# Stum (Protein stum homolog) in Mus musculus

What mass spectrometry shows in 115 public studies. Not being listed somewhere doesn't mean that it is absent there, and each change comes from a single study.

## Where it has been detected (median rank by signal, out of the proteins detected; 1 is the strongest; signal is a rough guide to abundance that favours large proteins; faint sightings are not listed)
dentate gyrus | rank 250 of 4700 (1 study)
hippocampal CA pyramidal cell layer | rank 660 of 3800 (1 study)
corpus callosum | rank 890 of 5100 (2 studies, 510 to 1300)
superior mesenteric artery | rank 710 of 2400 (1 study)
primary neurons | rank 1600 of 9200 (1 study)
hippocampus | rank 1100 of 4200 (34 studies, middle half 800 to 1600)
hippocampal slice culture | rank 790 of 1800 (1 study)
medial prefrontal cortex | rank 920 of 2400 (1 study)
dentate gyrus granule cell layer | rank 1200 of 3700 (1 study)
hippocampal graft (Homo sapiens with Mus musculus) | rank 1700 of 7600 (1 study)
nucleus accumbens | rank 860 of 1900 (3 studies, 460 to 2700)
aorta | rank 1300 of 4000 (2 studies, 1100 to 1600)
cortex | rank 1500 of 4200 (1 study)
cerebral cortex | rank 1600 of 4800 (12 studies, middle half 1200 to 3500)
thoracic aorta | rank 2400 of 7900 (1 study)
hypothalamus | rank 2200 of 6300 (5 studies, 780 to 3800)
frontal cortex | rank 1900 of 4200 (3 studies, 680 to 2100)
brain | rank 2200 of 5800 (26 studies, middle half 1600 to 3200)
striatum | rank 2500 of 6100 (6 studies, 620 to 4100)
mixed forebrain culture | rank 1900 of 3300 (1 study)
olfactory bulb | rank 2900 of 5200 (2 studies, 2000 to 3800)
prefrontal cortex | rank 2900 of 5100 (3 studies, 1500 to 3200)
stomach | rank 3800 of 8000 (2 studies, 3000 to 4600)
cortical neurons | rank 3600 of 6000 (1 study)
thalamus | rank 4400 of 8800 (1 study)
colon | rank 4800 of 9400 (2 studies, 4500 to 5000)
liver | rank 6800 of 11000 (1 study)

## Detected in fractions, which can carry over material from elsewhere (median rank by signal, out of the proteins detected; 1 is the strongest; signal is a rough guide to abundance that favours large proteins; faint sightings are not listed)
hippocampus, synaptosomes | rank 410 of 4000 (4 studies, 270 to 570)
hippocampus, P2 membrane fraction | rank 370 of 2900 (1 study)
brain, extracellular vesicles | rank 470 of 3700 (1 study)
striatum, synaptic membranes | rank 460 of 2400 (1 study)
cerebral cortex, synaptosomes | rank 890 of 8100 (1 study)
frontal cortex, synaptosomes | rank 520 of 2800 (1 study)
cortical neuron neurites, neurites | rank 970 of 4500 (1 study)
cerebral cortex, cytosol | rank 1600 of 8200 (1 study)
hippocampus, cytosol | rank 1700 of 7800 (1 study)
cortical neuron soma, soma | rank 1600 of 5800 (1 study)

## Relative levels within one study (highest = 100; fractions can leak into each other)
brain 100, kidney 29, liver 26
hippocampus 100, cerebral cortex 71, cerebellum 9
brain 100, liver 24, kidney 15
hippocampus 100, frontal cortex 83, septum 58, striatum 38, down to tectum 15

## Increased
B cells purified from lymph nodes of adult C57BL/6 mice | anti-CD40 (40 h) vs naive | quantified only in CD40 (n=3)
brain of C57BL/6J mice | 4 weeks vs 1 week of age | 2× (n=9)

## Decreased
aorta arch of adult male Ldlr-/- mice | high-fat diet vs normal chow diet | 8.5× (n=5)
whole aorta of Srf-floxed mice treated with tamoxifen | smooth muscle Srf knockout vs Cre-negative control | 2.8× (n=6)
whole aorta of Srf-floxed mice treated with tamoxifen | angiotensin II infusion vs no angiotensin II, in control mice | 1.9× (n=6)
duodenum of adult MCPT5Cre x ST2f/f mast cell ST2 conditional knockout mice | Hpb infection (day 14) vs naive, in mast cell ST2 cKO mice | 1.6× (n=4)
subcutaneous white adipose tissue of male C57BL/6J mice | cold (5 °C) vs thermoneutral (30 °C), 3 weeks | quantified only in sWAT thermoneutral (n=5)
superior mesenteric artery of 14-week-old mice | smooth muscle-specific LRP1 knockout vs wild type | quantified only in wild type (n=4)

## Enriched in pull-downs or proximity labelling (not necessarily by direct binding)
streptavidin pull-downs of biotinylated proteins from isolated cortical blood vessels of adult mice with astrocyte-specific AAV expression | astrocyte TurboID endfoot pull-down vs tdTomato control pull-down, both PBS-injected | 4.8× (n=3)
streptavidin pull-downs of biotinylated proteins from isolated cortical blood vessels of adult mice with astrocyte-specific AAV expression | astrocyte TurboID endfoot pull-down vs tdTomato control pull-down, both LPS-injected | 7.9× (n=3)
biotinylated proteins captured from hippocampal CA1 pyramidal neurons of mice | PSD95 intrabody-TurboID vs control TurboID, wild-type mice, 6 months | 2.5× (n=4)

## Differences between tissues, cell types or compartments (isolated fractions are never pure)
Mus musculus | brain capillary fraction vs whole brain lysate | 15× lower (n=4)
Mus musculus | isolated brain endothelial cells vs full brain tissue | quantified only in Full brain (n=4)
Mus musculus | cerebellum vs frontal cortex | quantified only in Frontal cortex (n=8)
Mus musculus | kidney vs brain | 3.5× lower (n=2)
Mus musculus | kidney vs brain | 6.8× lower (n=2)
Mus musculus | liver vs brain | 3.8× lower (n=2)
Mus musculus | liver vs brain | 4.2× lower (n=2)